**Tc00.1047053509563.50 Uncharacterized protein in Trypanosoma cruzi**

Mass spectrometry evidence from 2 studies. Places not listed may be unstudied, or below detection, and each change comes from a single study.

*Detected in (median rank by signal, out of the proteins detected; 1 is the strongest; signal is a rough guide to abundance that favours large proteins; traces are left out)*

• amastigotes	#740 of 4700 (1 study)
• epimastigotes	#1200 of 7500 (1 study)
• cultured cells	#1200 of 1900 (1 study)
• trypomastigotes	#1800 of 3400 (1 study)